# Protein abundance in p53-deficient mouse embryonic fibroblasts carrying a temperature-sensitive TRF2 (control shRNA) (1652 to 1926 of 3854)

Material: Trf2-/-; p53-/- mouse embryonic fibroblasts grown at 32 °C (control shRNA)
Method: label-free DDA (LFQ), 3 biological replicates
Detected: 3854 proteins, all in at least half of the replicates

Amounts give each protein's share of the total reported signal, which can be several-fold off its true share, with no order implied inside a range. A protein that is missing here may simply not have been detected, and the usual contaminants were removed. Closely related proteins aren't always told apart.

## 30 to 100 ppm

| gene name | protein name |
| --- | --- |
| Abcd3 | ATP-binding cassette sub-family D member 3 |
| Abhd12 | Lysophosphatidylserine lipase ABHD12 |
| Abi1 | Abl interactor 1 |
| Acad9 | Complex I assembly factor ACAD9, mitochondrial |
| Aco1 | Cytoplasmic aconitate hydratase |
| Acsl4 | Long-chain-fatty-acid--CoA ligase 4 |
| Ada | Adenosine deaminase |
| Adi1 | Acireductone dioxygenase |
| Adnp | Activity-dependent neuroprotector homeobox protein |
| Afg3l1 | Mitochondrial inner membrane m-AAA protease component AFG3L1 |
| Ago2 | Protein argonaute-2 |
| Akr7a2 | Aflatoxin B1 aldehyde reductase member 2 |
| Aldh3a2 | Aldehyde dehydrogenase family 3 member A2 |
| Ap1b1 | AP-1 complex subunit beta-1 |
| Ap2a1 | AP-2 complex subunit alpha-1 |
| Apoo | MICOS complex subunit Mic26 |
| Arfgap2 | ADP-ribosylation factor GTPase-activating protein 2 |
| Arl3 | ADP-ribosylation factor-like protein 3 |
| Asl | Argininosuccinate lyase |
| Aspscr1 | Tether containing UBX domain for GLUT4 |
| Atp13a1 | Endoplasmic reticulum transmembrane helix translocase |
| Atrx | Transcriptional regulator ATRX |
| B2m | Beta-2-microglobulin |
| Bak1 | Bcl-2 homologous antagonist/killer |
| Cage1 | Cancer-associated gene 1 protein homolog |
| Capn1 | Calpain-1 catalytic subunit |
| Carhsp1 | Calcium-regulated heat stable protein 1 |
| Cbx1 | Chromobox protein homolog 1 |
| Ccar2 | Cell cycle and apoptosis regulator protein 2 |
| Ccnd1 | G1/S-specific cyclin-D1 |
| Ccs | Copper chaperone for superoxide dismutase |
| Cdc23 | Cell division cycle protein 23 homolog |
| Cdkn2aip | CDKN2A-interacting protein |
| Cebpz | CCAAT/enhancer-binding protein zeta |
| Cenpv | Centromere protein V |
| Chmp1b1/Chmp1b2 | Charged multivesicular body protein 1B1 |
| Ckb | Creatine kinase B-type |
| Cks2 | Cyclin-dependent kinases regulatory subunit 2 |
| Clptm1 | Putative lipid scramblase CLPTM1 |
| Clpx | ATP-dependent clpX-like chaperone, mitochondrial |
| Cmtr1 | Cap-specific mRNA (nucleoside-2'-O-)-methyltransferase 1 |
| Cnpy4 | Protein canopy homolog 4 |
| Cops7b | COP9 signalosome complex subunit 7b |
| Cpsf3 | Cleavage and polyadenylation specificity factor subunit 3 |
| Creb1 | Cyclic AMP-responsive element-binding protein 1 |
| Crkl | Crk-like protein |
| Cst3 | Cystatin-C |
| Cstf1 | Cleavage stimulation factor subunit 1 |
| Ctcf | Transcriptional repressor CTCF |
| Ctnnbl1 | Beta-catenin-like protein 1 |
| Cwc22 | Pre-mRNA-splicing factor CWC22 homolog |
| Cwc27 | Spliceosome-associated protein CWC27 homolog |
| Cwf19l1 | CWF19-like protein 1 |
| Dap3 | Small ribosomal subunit protein mS29 |
| Dcaf13 | DDB1- and CUL4-associated factor 13 |
| Dcakd | Dephospho-CoA kinase domain-containing protein |
| Dctn3 | Dynactin subunit 3 |
| Dctn4 | Dynactin subunit 4 |
| Ddah2 | Putative hydrolase DDAH2 |
| Ddx20 | Probable ATP-dependent RNA helicase DDX20 |
| Ddx54 | ATP-dependent RNA helicase DDX54 |
| Ddx56 | Probable ATP-dependent RNA helicase DDX56 |
| Denr | Density-regulated protein |
| Dhx30 | ATP-dependent RNA helicase DHX30 |
| Dnajb1 | DnaJ homolog subfamily B member 1 |
| Dnajb6 | DnaJ homolog subfamily B member 6 |
| Dnm1 | Dynamin-1 |
| Dpm1 | Dolichol-phosphate mannosyltransferase subunit 1 |
| Dusp3 | Dual specificity protein phosphatase 3 |
| Ebp | 3-beta-hydroxysteroid-Delta(8),Delta(7)-isomerase |
| Ecpas | Proteasome adapter and scaffold protein ECM29 |
| Edc4 | Enhancer of mRNA-decapping protein 4 |
| Ehd2 | EH domain-containing protein 2 |
| Eif2b5 | Translation initiation factor eIF2B subunit epsilon |
| Elac2 | Zinc phosphodiesterase ELAC protein 2 |
| Elp1 | Elongator complex protein 1 |
| Emc7 | Endoplasmic reticulum membrane protein complex subunit 7 |
| Ero1a | ERO1-like protein alpha |
| Erp29 | Endoplasmic reticulum resident protein 29 |
| Exosc10 | Exosome complex component 10 |
| Exosc6 | Exosome complex component MTR3 |
| Fam162a | Protein FAM162A |
| Fam98a | Protein FAM98A |
| Fgfr1 | Fibroblast growth factor receptor 1 |
| Fxr2 | RNA-binding protein FXR2 |
| Gap43 | Neuromodulin |
| Gapvd1 | GTPase-activating protein and VPS9 domain-containing protein 1 |
| Gatd3 | Glutamine amidotransferase-like class 1 domain-containing protein 3, mitochondrial |
| Gcdh | Glutaryl-CoA dehydrogenase, mitochondrial |
| Gclm | Glutamate--cysteine ligase regulatory subunit |
| Ghitm | Growth hormone-inducible transmembrane protein |
| Gigyf2 | GRB10-interacting GYF protein 2 |
| Glmn | Glomulin |
| Gmppb | Mannose-1-phosphate guanylyltransferase catalytic subunit beta |
| Gnl1 | Guanine nucleotide-binding protein-like 1 |
| Golga2 | Golgin subfamily A member 2 |
| Grhpr | Glyoxylate reductase/hydroxypyruvate reductase |
| Gtpbp1 | GTP-binding protein 1 |
| Hdac6 | Protein deacetylase HDAC6 |
| Hdgfl2 | Hepatoma-derived growth factor-related protein 2 |
| Hectd1 | E3 ubiquitin-protein ligase HECTD1 |
| Hgs | Hepatocyte growth factor-regulated tyrosine kinase substrate |
| Hk2 | Hexokinase-2 |
| Hnrnpul1 | Heterogeneous nuclear ribonucleoprotein U-like protein 1 |
| Hook3 | Protein Hook homolog 3 |
| Ik | Protein Red |
| Impact | Protein IMPACT |
| Irgm1 | Immunity-related GTPase family M protein 1 |
| Itgav | Integrin alpha-V |
| Khdrbs3 | KH domain-containing, RNA-binding, signal transduction-associated protein 3 |
| Kntc1 | Kinetochore-associated protein 1 |
| Krr1 | KRR1 small subunit processome component homolog |
| Lactb2 | Endoribonuclease LACTB2 |
| Lamb1 | Laminin subunit beta-1 |
| Larp7 | La-related protein 7 |
| Lnpep | Leucyl-cystinyl aminopeptidase |
| Lnpk | Endoplasmic reticulum junction formation protein lunapark |
| Lrpap1 | Alpha-2-macroglobulin receptor-associated protein |
| Lrrc40 | Leucine-rich repeat-containing protein 40 |
| Ltbp1 | Latent-transforming growth factor beta-binding protein 1 |
| Man2b1 | Lysosomal alpha-mannosidase |
| Map2k1 | Dual specificity mitogen-activated protein kinase kinase 1 |
| Map6 | Microtubule-associated protein 6 |
| Metap2 | Methionine aminopeptidase 2 |
| Mmp14 | Matrix metalloproteinase-14 |
| Mprip | Myosin phosphatase Rho-interacting protein |
| Mpst | 3-mercaptopyruvate sulfurtransferase |
| Mrpl43 | Large ribosomal subunit protein mL43 |
| Mrps18b | Small ribosomal subunit protein mS40 |
| Mrps22 | Small ribosomal subunit protein mS22 |
| Mrps23 | Small ribosomal subunit protein mS23 |
| Mrps6 | Small ribosomal subunit protein bS6m |
| Msh2 | DNA mismatch repair protein Msh2 |
| Mtatp8 | ATP synthase F(0) complex subunit 8 |
| Mthfd2 | Bifunctional methylenetetrahydrofolate dehydrogenase/cyclohydrolase, mitochondrial |
| Nat10 | RNA cytidine acetyltransferase |
| Ncbp2 | Nuclear cap-binding protein subunit 2 |
| Ncoa5 | Nuclear receptor coactivator 5 |
| Ndrg3 | Protein NDRG3 |
| Ndufa8 | NADH dehydrogenase [ubiquinone] 1 alpha subcomplex subunit 8 |
| Ndufb11 | NADH dehydrogenase [ubiquinone] 1 beta subcomplex subunit 11, mitochondrial |
| Ndufs1 | NADH-ubiquinone oxidoreductase 75 kDa subunit, mitochondrial |
| Nfix | Nuclear factor 1 X-type |
| Nfs1 | Cysteine desulfurase |
| Ngdn | Neuroguidin |
| Nhlrc2 | NHL repeat-containing protein 2 |
| Nln | Neurolysin, mitochondrial |
| Noc2l | Nucleolar complex protein 2 homolog |
| Noc3l | Nucleolar complex protein 3 homolog |
| Nol6 | Nucleolar protein 6 |
| Nop14 | Nucleolar protein 14 |
| Nsa2 | Ribosome biogenesis protein NSA2 homolog |
| Nucb1 | Nucleobindin-1 |
| Nudt2 | Bis(5'-nucleosyl)-tetraphosphatase [asymmetrical] |
| Nudt3 | Diphosphoinositol polyphosphate phosphohydrolase 1 |
| Nufip2 | FMR1-interacting protein NUFIP2 |
| Nup107 | Nuclear pore complex protein Nup107 |
| Nup35 | Nucleoporin NUP35 |
| Nup37 | Nucleoporin Nup37 |
| Nup54 | Nuclear pore complex protein Nup54 |
| Obsl1 | Obscurin-like protein 1 |
| Oga | Protein O-GlcNAcase |
| Osbpl8 | Oxysterol-binding protein-related protein 8 |
| Otud6b | Deubiquitinase OTUD6B |
| Oxsr1 | Serine/threonine-protein kinase OSR1 |
| Pakap | PALM2-AKAP2 fusion protein |
| Palld | Palladin |
| Papss1 | Bifunctional 3'-phosphoadenosine 5'-phosphosulfate synthase 1 |
| Parva | Alpha-parvin |
| Pck2 | Phosphoenolpyruvate carboxykinase [GTP], mitochondrial |
| Pcm1 | Pericentriolar material 1 protein |
| Pcyox1 | Prenylcysteine oxidase 1 |
| Pdk3 | [Pyruvate dehydrogenase (acetyl-transferring)] kinase isozyme 3, mitochondrial |
| Pdlim5 | PDZ and LIM domain protein 5 |
| Pelo | Protein pelota homolog |
| Pex14 | Peroxisomal membrane protein PEX14 |
| Pfdn5 | Prefoldin subunit 5 |
| Pfkl | ATP-dependent 6-phosphofructokinase, liver type |
| Phf6 | PHD finger protein 6 |
| Phldb2 | Pleckstrin homology-like domain family B member 2 |
| Plod1 | Procollagen-lysine,2-oxoglutarate 5-dioxygenase 1 |
| Plrg1 | Pleiotropic regulator 1 |
| Pmm2 | Phosphomannomutase 2 |
| Ppan | Suppressor of SWI4 1 homolog |
| Ppig | Peptidyl-prolyl cis-trans isomerase G |
| Ppp1r11 | E3 ubiquitin-protein ligase PPP1R11 |
| Ppp1r14b | Protein phosphatase 1 regulatory subunit 14B |
| Ppp1r8 | Nuclear inhibitor of protein phosphatase 1 |
| Ppp6c | Serine/threonine-protein phosphatase 6 catalytic subunit |
| Ppp6r3 | Serine/threonine-protein phosphatase 6 regulatory subunit 3 |
| Praf2 | PRA1 family protein 2 |
| Prpf4 | U4/U6 small nuclear ribonucleoprotein Prp4 |
| Prrc2a | Protein PRRC2A |
| Psmf1 | Proteasome inhibitor PI31 subunit |
| Psmg1 | Proteasome assembly chaperone 1 |
| Ptk2 | Focal adhesion kinase 1 |
| Pum1 | Pumilio homolog 1 |
| Purb | Transcriptional regulator protein Pur-beta |
| Pwp1 | Periodic tryptophan protein 1 homolog |
| Pxn | Paxillin |
| Pycr3 | Pyrroline-5-carboxylate reductase 3 |
| Pygb | Glycogen phosphorylase, brain form |
| Q9D937 | Uncharacterized protein C11orf98 homolog |
| Rab31 | Ras-related protein Rab-31 |
| Rabgap1 | Rab GTPase-activating protein 1 |
| Rad21 | Double-strand-break repair protein rad21 homolog |
| Rbbp9 | Serine hydrolase RBBP9 |
| Rbm22 | Pre-mRNA-splicing factor RBM22 |
| Rbm34 | RNA-binding protein 34 |
| Rbms2 | RNA-binding motif, single-stranded-interacting protein 2 |
| Rcc1 | Regulator of chromosome condensation |
| Rexo2 | Oligoribonuclease, mitochondrial |
| Rfc4 | Replication factor C subunit 4 |
| Ripk1 | Receptor-interacting serine/threonine-protein kinase 1 |
| Rpa2 | Replication protein A 32 kDa subunit |
| Rps19bp1 | Active regulator of SIRT1 |
| Rraga/Rragb | Ras-related GTP-binding protein A |
| Rragc/Rragd | Ras-related GTP-binding protein C |
| Rwdd4 | RWD domain-containing protein 4 |
| Sacm1l | Phosphatidylinositol-3-phosphatase SAC1 |
| Samm50 | Sorting and assembly machinery component 50 homolog |
| Sart1 | U4/U6.U5 tri-snRNP-associated protein 1 |
| Scamp3 | Secretory carrier-associated membrane protein 3 |
| Sdhc | Succinate dehydrogenase cytochrome b560 subunit, mitochondrial |
| Sec63 | Translocation protein SEC63 homolog |
| Septin8 | Septin-8 |
| Sf3b4 | Splicing factor 3B subunit 4 |
| Sh3glb1 | Endophilin-B1 |
| Sh3kbp1 | SH3 domain-containing kinase-binding protein 1 |
| Sigmar1 | Sigma non-opioid intracellular receptor 1 |
| Slc25a10 | Mitochondrial dicarboxylate carrier |
| Slc2a1 | Solute carrier family 2, facilitated glucose transporter member 1 |
| Smarca4 | SWI/SNF-related matrix-associated actin-dependent regulator of chromatin subfamily A member 4 |
| Snx6 | Sorting nexin-6 |
| Snx9 | Sorting nexin-9 |
| Spag9 | C-Jun-amino-terminal kinase-interacting protein 4 |
| Specc1 | Cytospin-B |
| Spr | Sepiapterin reductase |
| Srsf9 | Serine/arginine-rich splicing factor 9 |
| Stom | Stomatin |
| Stt3b | Dolichyl-diphosphooligosaccharide--protein glycosyltransferase subunit STT3B |
| Stxbp1 | Syntaxin-binding protein 1 |
| Supt5h | Transcription elongation factor SPT5 |
| Synpr | Synaptoporin |
| Tbl3 | Transducin beta-like protein 3 |
| Thoc2 | THO complex subunit 2 |
| Thoc5 | THO complex subunit 5 homolog |
| Tmem43 | Transmembrane protein 43 |
| Tmtc3 | Protein O-mannosyl-transferase TMTC3 |
| Tmx3 | Protein disulfide-isomerase TMX3 |
| Tnrc6b | Trinucleotide repeat-containing gene 6B protein |
| Top2b | DNA topoisomerase 2-beta |
| Tor1aip1 | Torsin-1A-interacting protein 1 |
| Trappc3 | Trafficking protein particle complex subunit 3 |
| Tsc2 | Tuberin |
| Tspo | Translocator protein |
| Ttc27 | Tetratricopeptide repeat protein 27 |
| Ube3b | Ubiquitin-protein ligase E3B |
| Ubl4a | Ubiquitin-like protein 4A |
| Ublcp1 | Ubiquitin-like domain-containing CTD phosphatase 1 |
| Ufc1 | Ubiquitin-fold modifier-conjugating enzyme 1 |
| Uprt | Uracil phosphoribosyltransferase homolog |
| Usp47 | Ubiquitin carboxyl-terminal hydrolase 47 |
| Usp7 | Ubiquitin carboxyl-terminal hydrolase 7 |
| Utp15 | U3 small nucleolar RNA-associated protein 15 homolog |
| Vps25 | Vacuolar protein-sorting-associated protein 25 |
| Vps26b | Vacuolar protein sorting-associated protein 26B |
| Vps28 | Vacuolar protein sorting-associated protein 28 homolog |
| Vrk1 | Serine/threonine-protein kinase VRK1 |
| Washc2 | WASH complex subunit 2 |
| Wbp11 | WW domain-binding protein 11 |
| Wdr46 | WD repeat-containing protein 46 |
| Xab2 | Pre-mRNA-splicing factor SYF1 |
| Xpo5 | Exportin-5 |
| Zranb2 | Zinc finger Ran-binding domain-containing protein 2 |